Proteins from human HEK293T cell lysate captured by recombinant linker histone H1.2 compared with beads alone [1-106 of 212]

Linker histone H1 binds the DNA between nucleosomes and helps compact chromatin. Recombinant, Strep-tagged, unmodified histone H1.2 was mixed with HEK293T cell lysate and captured on Strep-Tactin resin, and bound proteins were eluted with desthiobiotin. Control pull-downs used the same lysate and resin without any bait protein, so proteins enriched over this control are candidate H1.2 binders.

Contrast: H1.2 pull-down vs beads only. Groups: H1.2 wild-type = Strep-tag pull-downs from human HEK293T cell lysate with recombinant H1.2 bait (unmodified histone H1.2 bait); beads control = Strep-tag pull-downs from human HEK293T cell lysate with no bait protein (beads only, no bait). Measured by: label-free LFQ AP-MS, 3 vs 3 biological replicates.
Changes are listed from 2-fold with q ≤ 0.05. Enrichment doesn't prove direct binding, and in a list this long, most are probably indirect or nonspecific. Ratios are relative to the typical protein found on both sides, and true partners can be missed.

Of 880 proteins compared, 212 were enriched.

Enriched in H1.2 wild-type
{"Gene name": "DCAF1", "Protein id": "Q9Y4B6", "Name": "DDB1- and CUL4-associated factor 1", "Fold change": "650-fold", "Same direction in": "3/3"}
{"Gene name": "MRPL9", "Protein id": "Q9BYD2", "Name": "Large ribosomal subunit protein bL9m", "Fold change": "430-fold", "Same direction in": "3/3"}
{"Gene name": "MRPS22", "Protein id": "P82650", "Name": "Small ribosomal subunit protein mS22", "Fold change": "410-fold", "Same direction in": "3/3"}
{"Gene name": "AP3B1", "Protein id": "O00203", "Name": "AP-3 complex subunit beta-1", "Fold change": "370-fold", "Same direction in": "3/3"}
{"Gene name": "MRPL13", "Protein id": "Q9BYD1", "Name": "Large ribosomal subunit protein uL13m", "Fold change": "340-fold", "Same direction in": "3/3"}
{"Gene name": "MRPL15", "Protein id": "Q9P015", "Name": "Large ribosomal subunit protein uL15m", "Fold change": "330-fold", "Same direction in": "3/3"}
{"Gene name": "ANP32B", "Protein id": "Q92688", "Name": "Acidic leucine-rich nuclear phosphoprotein 32 family member B", "Fold change": "300-fold", "Same direction in": "3/3"}
{"Gene name": "AP3D1", "Protein id": "O14617", "Name": "AP-3 complex subunit delta-1", "Fold change": "290-fold", "Same direction in": "3/3"}
{"Gene name": "MRPL1", "Protein id": "Q9BYD6", "Name": "Large ribosomal subunit protein uL1m", "Fold change": "270-fold", "Same direction in": "3/3"}
{"Gene name": "MRPL46", "Protein id": "Q9H2W6", "Name": "Large ribosomal subunit protein mL46", "Fold change": "260-fold", "Same direction in": "3/3"}
{"Gene name": "ANP32A", "Protein id": "P39687", "Name": "Acidic leucine-rich nuclear phosphoprotein 32 family member A", "Fold change": "240-fold", "Same direction in": "3/3"}
{"Gene name": "MRPL19", "Protein id": "P49406", "Name": "Large ribosomal subunit protein bL19m", "Fold change": "240-fold", "Same direction in": "3/3"}
{"Gene name": "MRPS2", "Protein id": "Q9Y399", "Name": "Small ribosomal subunit protein uS2m", "Fold change": "220-fold", "Same direction in": "3/3"}
{"Gene name": "AP3M1", "Protein id": "Q9Y2T2", "Name": "AP-3 complex subunit mu-1", "Fold change": "210-fold", "Same direction in": "3/3"}
{"Gene name": "MRPL11", "Protein id": "Q9Y3B7", "Name": "Large ribosomal subunit protein uL11m", "Fold change": "210-fold", "Same direction in": "3/3"}
{"Gene name": "MRPL22", "Protein id": "Q9NWU5", "Name": "Large ribosomal subunit protein uL22m", "Fold change": "200-fold", "Same direction in": "3/3"}
{"Gene name": "MRPL21", "Protein id": "Q7Z2W9", "Name": "Large ribosomal subunit protein bL21m", "Fold change": "200-fold", "Same direction in": "3/3"}
{"Gene name": "MRPL27", "Protein id": "Q9P0M9", "Name": "Large ribosomal subunit protein bL27m", "Fold change": "190-fold", "Same direction in": "3/3"}
{"Gene name": "MRPL48", "Protein id": "Q96GC5", "Name": "Large ribosomal subunit protein mL48", "Fold change": "180-fold", "Same direction in": "3/3"}
{"Gene name": "DAP3", "Protein id": "P51398", "Name": "Small ribosomal subunit protein mS29", "Fold change": "180-fold", "Same direction in": "3/3"}
{"Gene name": "MRPL43", "Protein id": "Q8N983", "Name": "Large ribosomal subunit protein mL43", "Fold change": "170-fold", "Same direction in": "3/3"}
{"Gene name": "MRPS31", "Protein id": "Q92665", "Name": "Small ribosomal subunit protein mS31", "Fold change": "170-fold", "Same direction in": "3/3"}
{"Gene name": "UBE2O", "Protein id": "Q9C0C9", "Name": "(E3-independent) E2 ubiquitin-conjugating enzyme", "Fold change": "170-fold", "Same direction in": "3/3"}
{"Gene name": "MRPS34", "Protein id": "P82930", "Name": "Small ribosomal subunit protein mS34", "Fold change": "160-fold", "Same direction in": "3/3"}
{"Gene name": "MRPL18", "Protein id": "Q9H0U6", "Name": "Large ribosomal subunit protein uL18m", "Fold change": "160-fold", "Same direction in": "3/3"}
{"Gene name": "MRPS23", "Protein id": "Q9Y3D9", "Name": "Small ribosomal subunit protein mS23", "Fold change": "150-fold", "Same direction in": "3/3"}
{"Gene name": "MRPL39", "Protein id": "Q9NYK5", "Name": "Large ribosomal subunit protein mL39", "Fold change": "150-fold", "Same direction in": "3/3"}
{"Gene name": "HSD17B4", "Protein id": "P51659", "Name": "Peroxisomal multifunctional enzyme type 2", "Fold change": "150-fold", "Same direction in": "3/3"}
{"Gene name": "MRPL49", "Protein id": "Q13405", "Name": "Large ribosomal subunit protein mL49", "Fold change": "140-fold", "Same direction in": "3/3"}
{"Gene name": "MRPS27", "Protein id": "Q92552", "Name": "Small ribosomal subunit protein mS27", "Fold change": "140-fold", "Same direction in": "3/3"}
{"Gene name": "IPO7", "Protein id": "O95373", "Name": "Importin-7", "Fold change": "130-fold", "Same direction in": "3/3"}
{"Gene name": "MRPL37", "Protein id": "Q9BZE1", "Name": "Large ribosomal subunit protein mL37", "Fold change": "130-fold", "Same direction in": "3/3"}
{"Gene name": "MRPS26", "Protein id": "Q9BYN8", "Name": "Small ribosomal subunit protein mS26", "Fold change": "130-fold", "Same direction in": "3/3"}
{"Gene name": "MRPS5", "Protein id": "P82675", "Name": "Small ribosomal subunit protein uS5m", "Fold change": "120-fold", "Same direction in": "3/3"}
{"Gene name": "MRPS24", "Protein id": "Q96EL2", "Name": "Small ribosomal subunit protein uS3m", "Fold change": "120-fold", "Same direction in": "3/3"}
{"Gene name": "MRPS9", "Protein id": "P82933", "Name": "Small ribosomal subunit protein uS9m", "Fold change": "110-fold", "Same direction in": "3/3"}
{"Gene name": "MEPCE", "Protein id": "Q7L2J0", "Name": "7SK snRNA methylphosphate capping enzyme", "Fold change": "110-fold", "Same direction in": "3/3"}
{"Gene name": "MRPL38", "Protein id": "Q96DV4", "Name": "Large ribosomal subunit protein mL38", "Fold change": "110-fold", "Same direction in": "3/3"}
{"Gene name": "MRPS35", "Protein id": "P82673", "Name": "Small ribosomal subunit protein mS35", "Fold change": "110-fold", "Same direction in": "3/3"}
{"Gene name": "MRPS25", "Protein id": "P82663", "Name": "Small ribosomal subunit protein mS25", "Fold change": "110-fold", "Same direction in": "3/3"}
{"Gene name": "MRPL3", "Protein id": "P09001", "Name": "Large ribosomal subunit protein uL3m", "Fold change": "110-fold", "Same direction in": "3/3"}
{"Gene name": "MRPL53", "Protein id": "Q96EL3", "Name": "Large ribosomal subunit protein mL53", "Fold change": "110-fold", "Same direction in": "3/3"}
{"Gene name": "MRPL47", "Protein id": "Q9HD33", "Name": "Large ribosomal subunit protein uL29m", "Fold change": "100-fold", "Same direction in": "3/3"}
{"Gene name": "PPP4R2", "Protein id": "Q9NY27", "Name": "Serine/threonine-protein phosphatase 4 regulatory subunit 2", "Fold change": "98-fold", "Same direction in": "3/3"}
{"Gene name": "SART3", "Protein id": "Q15020", "Name": "Spliceosome associated factor 3, U4/U6 recycling protein", "Fold change": "97-fold", "Same direction in": "3/3"}
{"Gene name": "LARP7", "Protein id": "Q4G0J3", "Name": "La-related protein 7", "Fold change": "97-fold", "Same direction in": "3/3"}
{"Gene name": "MRPS7", "Protein id": "Q9Y2R9", "Name": "Small ribosomal subunit protein uS7m", "Fold change": "96-fold", "Same direction in": "3/3"}
{"Gene name": "MRPL55", "Protein id": "Q7Z7F7", "Name": "Large ribosomal subunit protein mL55", "Fold change": "96-fold", "Same direction in": "3/3"}
{"Gene name": "MRPL40", "Protein id": "Q9NQ50", "Name": "Large ribosomal subunit protein mL40", "Fold change": "92-fold", "Same direction in": "3/3"}
{"Gene name": "MRPL32", "Protein id": "Q9BYC8", "Name": "Large ribosomal subunit protein bL32m", "Fold change": "88-fold", "Same direction in": "3/3"}
{"Gene name": "HTATSF1", "Protein id": "O43719", "Name": "17S U2 SnRNP complex component HTATSF1", "Fold change": "86-fold", "Same direction in": "3/3"}
{"Gene name": "MRPS30", "Protein id": "Q9NP92", "Name": "Large ribosomal subunit protein mL65", "Fold change": "83-fold", "Same direction in": "3/3"}
{"Gene name": "MRPS16", "Protein id": "Q9Y3D3", "Name": "Small ribosomal subunit protein bS16m", "Fold change": "82-fold", "Same direction in": "3/3"}

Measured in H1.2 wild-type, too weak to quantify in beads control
{"Gene": "CXXC1", "Protein id": "Q9P0U4", "Protein": "CXXC-type zinc finger protein 1", "Replicates detected": "3/3"}
{"Gene": "SETD1B", "Protein id": "Q9UPS6", "Protein": "Histone-lysine N-methyltransferase SETD1B", "Replicates detected": "3/3"}
{"Gene": "AEBP2", "Protein id": "Q6ZN18", "Protein": "Zinc finger protein AEBP2", "Replicates detected": "3/3"}
{"Gene": "FNTA", "Protein id": "P49354", "Protein": "Protein farnesyltransferase/geranylgeranyltransferase type-1 subunit alpha", "Replicates detected": "3/3"}
{"Gene": "PJA2", "Protein id": "O43164", "Protein": "E3 ubiquitin-protein ligase Praja-2", "Replicates detected": "3/3"}
{"Gene": "CDC16", "Protein id": "Q13042", "Protein": "Cell division cycle protein 16 homolog", "Replicates detected": "3/3"}
{"Gene": "ANAPC4", "Protein id": "Q9UJX5", "Protein": "Anaphase-promoting complex subunit 4", "Replicates detected": "3/3"}
{"Gene": "WDR18", "Protein id": "Q9BV38", "Protein": "WD repeat-containing protein 18", "Replicates detected": "3/3"}
{"Gene": "NKTR", "Protein id": "P30414", "Protein": "NK-tumor recognition protein", "Replicates detected": "3/3"}
{"Gene": "WDR75", "Protein id": "Q8IWA0", "Protein": "WD repeat-containing protein 75", "Replicates detected": "3/3"}
{"Gene": "CRY2", "Protein id": "Q49AN0", "Protein": "Cryptochrome-2", "Replicates detected": "3/3"}
{"Gene": "CWC22", "Protein id": "Q9HCG8", "Protein": "Pre-mRNA-splicing factor CWC22 homolog", "Replicates detected": "3/3"}
{"Gene": "TSPYL1", "Protein id": "Q9H0U9", "Protein": "Testis-specific Y-encoded-like protein 1", "Replicates detected": "3/3"}
{"Gene": "RPP40", "Protein id": "O75818", "Protein": "Ribonuclease P protein subunit p40", "Replicates detected": "3/3"}
{"Gene": "HEATR3", "Protein id": "Q7Z4Q2", "Protein": "HEAT repeat-containing protein 3", "Replicates detected": "3/3"}
{"Gene": "FTL", "Protein id": "P02792", "Protein": "Ferritin light chain", "Replicates detected": "3/3"}
{"Gene": "NOL11", "Protein id": "Q9H8H0", "Protein": "Nucleolar protein 11", "Replicates detected": "3/3"}
{"Gene": "PHAX", "Protein id": "Q9H814", "Protein": "Phosphorylated adapter RNA export protein", "Replicates detected": "3/3"}
{"Gene": "METTL17", "Protein id": "Q9H7H0", "Protein": "Ribosome assembly protein METTL17, mitochondrial", "Replicates detected": "3/3"}
{"Gene": "ASH2L", "Protein id": "Q9UBL3", "Protein": "Set1/Ash2 histone methyltransferase complex subunit ASH2", "Replicates detected": "3/3"}
{"Gene": "UTP4", "Protein id": "Q969X6", "Protein": "U3 small nucleolar RNA-associated protein 4 homolog", "Replicates detected": "3/3"}
{"Gene": "FNTB", "Protein id": "P49356", "Protein": "Protein farnesyltransferase subunit beta", "Replicates detected": "3/3"}
{"Gene": "MLLT3", "Protein id": "P42568", "Protein": "Protein AF-9", "Replicates detected": "3/3"}
{"Gene": "MAGED1", "Protein id": "Q9Y5V3", "Protein": "Melanoma-associated antigen D1", "Replicates detected": "3/3"}
{"Gene": "CRY1", "Protein id": "Q16526", "Protein": "Cryptochrome-1", "Replicates detected": "3/3"}
{"Gene": "SUZ12", "Protein id": "Q15022", "Protein": "Polycomb protein SUZ12", "Replicates detected": "3/3"}
{"Gene": "MCAT", "Protein id": "Q8IVS2", "Protein": "Malonyl-CoA-acyl carrier protein transacylase, mitochondrial", "Replicates detected": "3/3"}
{"Gene": "DAXX", "Protein id": "Q9UER7", "Protein": "Death domain-associated protein 6", "Replicates detected": "3/3"}
{"Gene": "DDX28", "Protein id": "Q9NUL7", "Protein": "Probable ATP-dependent RNA helicase DDX28", "Replicates detected": "3/3"}
{"Gene": "EZH2", "Protein id": "Q15910", "Protein": "Histone-lysine N-methyltransferase EZH2", "Replicates detected": "3/3"}
{"Gene": "UTP15", "Protein id": "Q8TED0", "Protein": "U3 small nucleolar RNA-associated protein 15 homolog", "Replicates detected": "3/3"}
{"Gene": "MRM3", "Protein id": "Q9HC36", "Protein": "rRNA methyltransferase 3, mitochondrial", "Replicates detected": "3/3"}
{"Gene": "PRPS2", "Protein id": "P11908", "Protein": "Ribose-phosphate pyrophosphokinase 2", "Replicates detected": "3/3"}
{"Gene": "EED", "Protein id": "O75530", "Protein": "Polycomb protein EED", "Replicates detected": "3/3"}
{"Gene": "TSPYL2", "Protein id": "Q9H2G4", "Protein": "Testis-specific Y-encoded-like protein 2", "Replicates detected": "3/3"}
{"Gene": "NOL9", "Protein id": "Q5SY16", "Protein": "Polynucleotide 5'-hydroxyl-kinase NOL9", "Replicates detected": "3/3"}
{"Gene": "AP3S2/ARPIN", "Protein id": "P59780", "Protein": "AP-3 complex subunit sigma-2", "Replicates detected": "3/3"}
{"Gene": "HEXIM1", "Protein id": "O94992", "Protein": "Protein HEXIM1", "Replicates detected": "3/3"}
{"Gene": "CAMKMT", "Protein id": "Q7Z624", "Protein": "Calmodulin-lysine N-methyltransferase", "Replicates detected": "3/3"}
{"Gene": "CENPB", "Protein id": "P07199", "Protein": "Major centromere autoantigen B", "Replicates detected": "3/3"}
{"Gene": "ZBTB11", "Protein id": "O95625", "Protein": "Zinc finger and BTB domain-containing protein 11", "Replicates detected": "3/3"}
{"Gene": "LAS1L", "Protein id": "Q9Y4W2", "Protein": "Ribosomal biogenesis protein LAS1L", "Replicates detected": "3/3"}
{"Gene": "TOE1", "Protein id": "Q96GM8", "Protein": "Target of EGR1 protein 1", "Replicates detected": "3/3"}
{"Gene": "ZCCHC8", "Protein id": "Q6NZY4", "Protein": "Zinc finger CCHC domain-containing protein 8", "Replicates detected": "3/3"}
{"Gene": "GTPBP10", "Protein id": "A4D1E9", "Protein": "GTP-binding protein 10", "Replicates detected": "3/3"}
{"Gene": "SETD1A", "Protein id": "O15047", "Protein": "Histone-lysine N-methyltransferase SETD1A", "Replicates detected": "3/3"}
{"Gene": "GPS1", "Protein id": "Q13098", "Protein": "COP9 signalosome complex subunit 1", "Replicates detected": "3/3"}
{"Gene": "COPS3", "Protein id": "Q9UNS2", "Protein": "COP9 signalosome complex subunit 3", "Replicates detected": "3/3"}
{"Gene": "RNF187", "Protein id": "Q5TA31", "Protein": "E3 ubiquitin-protein ligase RNF187", "Replicates detected": "3/3"}
{"Gene": "CUL2", "Protein id": "Q13617", "Protein": "Cullin-2", "Replicates detected": "3/3"}
{"Gene": "DST", "Protein id": "Q03001", "Protein": "Dystonin", "Replicates detected": "3/3"}
{"Gene": "NOC4L", "Protein id": "Q9BVI4", "Protein": "Nucleolar complex protein 4 homolog", "Replicates detected": "3/3"}
{"Gene": "POLR2G", "Protein id": "P62487", "Protein": "DNA-directed RNA polymerase II subunit RPB7", "Replicates detected": "3/3"}

Many mitochondrial ribosomal subunits and three AP-3 adaptor subunits are strongly enriched. So are the acidic histone chaperones ANP32A and ANP32B, and DAXX is detected only with the bait. H1.2 is very basic and binds nucleic acids, and this was an in-vitro capture from lysate, so some partners, especially RNA-rich particles such as ribosomes, may be bridged by nucleic acid rather than bound directly, and binding here does not show that they meet in the cell.